Title: COX2 Cytochrome c oxidase subunit 2 in Rattus norvegicus

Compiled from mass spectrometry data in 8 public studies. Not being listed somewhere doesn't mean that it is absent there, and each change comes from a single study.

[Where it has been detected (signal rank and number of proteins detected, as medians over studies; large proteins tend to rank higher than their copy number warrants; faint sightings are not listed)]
- spinal dorsal horn — rank 52 of 1700 (1 study)
- cerebellar white matter — rank 89 of 4900 (1 study)
- cerebellum molecular layer — rank 97 of 5100 (1 study)
- spermatocytes — rank 94 of 4300 (1 study)
- spermatids — rank 100 of 4200 (1 study)
- Sertoli cells — rank 110 of 4400 (1 study)
- frontal cortex — rank 600 of 6700 (1 study)
- thymus — rank 980 of 3800 (1 study)
- liver microtissues — rank 500 of 880 (1 study)
- R28 cells — rank 1500 of 4200 (1 study)
- neurointermediate lobe of pituitary — rank 4400 of 7800 (1 study)

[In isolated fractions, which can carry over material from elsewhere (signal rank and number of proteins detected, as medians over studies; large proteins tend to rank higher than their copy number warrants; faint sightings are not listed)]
- frontal cortex, synaptosomes — rank 380 of 6700 (1 study)